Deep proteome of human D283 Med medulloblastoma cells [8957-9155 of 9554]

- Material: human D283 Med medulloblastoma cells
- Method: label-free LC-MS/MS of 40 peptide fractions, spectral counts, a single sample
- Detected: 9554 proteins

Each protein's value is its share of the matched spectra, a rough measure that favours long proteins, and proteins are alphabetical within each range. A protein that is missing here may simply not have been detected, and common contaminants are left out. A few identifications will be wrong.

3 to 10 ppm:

| gene | protein id |
| --- | --- |
| ABCG2 | Q9UNQ0 |
| ADAM11 | O75078 |
| ADGRB2 | O60241 |
| ADGRB3 | O60242 |
| ADPRHL1 | Q8NDY3 |
| AIF1L | Q9BQI0 |
| AIRIM | Q9NX04 |
| ALG14 | Q96F25 |
| AMD1 | P17707 |
| ANKRD49 | Q8WVL7 |
| ARHGEF3 | Q9NR81 |
| ARL2BP | Q9Y2Y0 |
| AUNIP | Q9H7T9 |
| BCAP29 | Q9UHQ4 |
| C14orf119 | Q9NWQ9 |
| C17orf113 | A0A1B0GUU1 |
| C1orf198 | Q9H425 |
| C6orf47 | O95873 |
| C9orf72 | Q96LT7 |
| CABLES2 | Q9BTV7 |
| CADPS2 | Q86UW7 |
| CCDC102A | Q96A19 |
| CCDC150 | Q8NCX0 |
| CCDC34 | Q96HJ3 |
| CCDC66 | A2RUB6 |
| CDH24 | Q86UP0 |
| CEBPB | P17676 |
| CELSR1 | Q9NYQ6 |
| CENPL | Q8N0S6 |
| CENPX | A8MT69 |
| CEP83 | Q9Y592 |
| CERS5 | Q8N5B7 |
| CFAP418 | Q96NL8 |
| CHAC1 | Q9BUX1 |
| CHST1 | O43916 |
| CILP | O75339 |
| CIPC | Q9C0C6 |
| CLIP3 | Q96DZ5 |
| COX18 | Q8N8Q8 |
| CPEB3 | Q8NE35 |
| CPLX3 | Q8WVH0 |
| DBF4B | Q8NFT6 |
| DCTPP1 | Q9H773 |
| DNAH9 | Q9NYC9 |
| DNAJC12 | Q9UKB3 |
| DNM3 | Q9UQ16 |
| DTNBP1 | Q96EV8 |
| E2F4 | Q16254 |
| EEF1AKMT4 | P0DPD7 |
| EIF1AD | Q8N9N8 |
| ENPP2 | Q13822 |
| EPHB1 | P54762 |
| ESAM | Q96AP7 |
| FADS3 | Q9Y5Q0 |
| FAM204A | Q9H8W3 |
| FBXL17 | Q9UF56 |
| FBXW5 | Q969U6 |
| FOXN3 | O00409 |
| FOXO6 | A8MYZ6 |
| GABRA1 | P14867 |
| GASK1A | Q9UFP1 |
| GLRX | P35754 |
| GPR137 | Q96N19 |
| GRIA2 | P42262 |
| HID1 | Q8IV36 |
| HLA-A | P04439 |
| HS6ST1 | O60243 |
| IGFBP1 | P08833 |
| IL13RA1 | P78552 |
| IL17RA | Q96F46 |
| IMMP1L | Q96LU5 |
| IPPK | Q9H8X2 |
| IQCC | Q4KMZ1 |
| JUND | P17535 |
| KCTD10 | Q9H3F6 |
| KIAA0753 | Q2KHM9 |
| KLHL42 | Q9P2K6 |
| KREMEN2 | Q8NCW0 |
| LCA5 | Q86VQ0 |
| LENG9 | Q96B70 |
| LHX4 | Q969G2 |
| MAGEA2 | P43356 |
| MAGEF1 | Q9HAY2 |
| MAOB | P27338 |
| MAP3K9 | P80192 |
| MAST4 | O15021 |
| MFSD3 | Q96ES6 |
| MIEF2 | Q96C03 |
| MIXL1 | Q9H2W2 |
| MR1 | Q95460 |
| MRPS18C | Q9Y3D5 |
| MTFP1 | Q9UDX5 |
| MYDGF | Q969H8 |
| MYOF | Q9NZM1 |
| NAIF1 | Q69YI7 |
| NCAM2 | O15394 |
| NEIL1 | Q96FI4 |
| NEK6 | Q9HC98 |
| NKIRAS1 | Q9NYS0 |
| NMRK1 | Q9NWW6 |
| NPHP1 | O15259 |
| NPL | Q9BXD5 |
| NR1D1 | P20393 |
| OSR1 | Q8TAX0 |
| OTX1 | P32242 |
| PANK3 | Q9H999 |
| PARD6G | Q9BYG4 |
| PATJ | Q8NI35 |
| PDP2 | Q9P2J9 |
| PELI1 | Q96FA3 |
| PHTF2 | Q8N3S3 |
| PLCL2 | Q9UPR0 |
| PLEKHA3 | Q9HB20 |
| PLEKHB2 | Q96CS7 |
| PLEKHF1 | Q96S99 |
| POMP | Q9Y244 |
| POU3F2 | P20265 |
| PPCDC | Q96CD2 |
| PPP1R12B | O60237 |
| PRDM4 | Q9UKN5 |
| PRICKLE1 | Q96MT3 |
| PRND | Q9UKY0 |
| PRTG | Q2VWP7 |
| PTPRD | P23468 |
| PXDC1 | Q5TGL8 |
| PXMP4 | Q9Y6I8 |
| RAP2A | P10114 |
| RPUSD1 | Q9UJJ7 |
| RTKN | Q9BST9 |
| RTKN2 | Q8IZC4 |
| RUNDC3B | Q96NL0 |
| RWDD2A | Q9UIY3 |
| RWDD3 | Q9Y3V2 |
| RYR3 | Q15413 |
| S1PR5 | Q9H228 |
| SALL4 | Q9UJQ4 |
| SAT2 | Q96F10 |
| SDC2 | P34741 |
| SERINC1 | Q9NRX5 |
| SGCD | Q92629 |
| SGSM2 | O43147 |
| SHOX2 | O60902 |
| SLC16A10 | Q8TF71 |
| SLC22A17 | Q8WUG5 |
| SLC22A8 | Q8TCC7 |
| SLC2A5 | P22732 |
| SLC35G2 | Q8TBE7 |
| SLC46A1 | Q96NT5 |
| SLC9A8 | Q9Y2E8 |
| SLITRK1 | Q96PX8 |
| SNAI2 | O43623 |
| SPRTN | Q9H040 |
| ST8SIA1 | Q92185 |
| SULT1A4 | P0DMN0 |
| SUPT3H | O75486 |
| TAF4B | Q92750 |
| TAFA4 | Q96LR4 |
| TBX2 | Q13207 |
| TCN2 | P20062 |
| TFPT | P0C1Z6 |
| TMEM134 | Q9H6X4 |
| TMEM175 | Q9BSA9 |
| TMEM242 | Q9NWH2 |
| TOGARAM1 | Q9Y4F4 |
| TRAF3IP2 | O43734 |
| TRAPPC2B | P0DI82 |
| TRAPPC6A | O75865 |
| TSC22D1 | Q15714 |
| TSPYL4 | Q9UJ04 |
| TUBB1 | Q9H4B7 |
| UBASH3B | Q8TF42 |
| UBE2Q2 | Q8WVN8 |
| ULBP3 | Q9BZM4 |
| UNC93B1 | Q9H1C4 |
| USP12 | O75317 |
| WASHC3 | Q9Y3C0 |
| WHAMM | Q8TF30 |
| WIPF1 | O43516 |
| WNT2B | Q93097 |
| WT1 | P19544 |
| YAE1 | Q9NRH1 |
| ZHX1-C8orf76/C8orf76 | Q96EF9 |
| ZIC3 | O60481 |
| ZNF180 | Q9UJW8 |
| ZNF256 | Q9Y2P7 |
| ZNF345 | Q14585 |
| ZNF350 | Q9GZX5 |
| ZNF490 | Q9ULM2 |
| ZNF519 | Q8TB69 |
| ZNF558 | Q96NG5 |
| ZNF627 | Q7L945 |
| ZNF701 | Q9NV72 |
| ZNF704 | Q6ZNC4 |
| ZNF764 | Q96H86 |
| ZNF805 | Q5CZA5 |
| ZNF836 | Q6ZNA1 |
| ZSCAN31 | Q96LW9 |
| ZSCAN9 | O15535 |
| ZUP1 | Q96AP4 |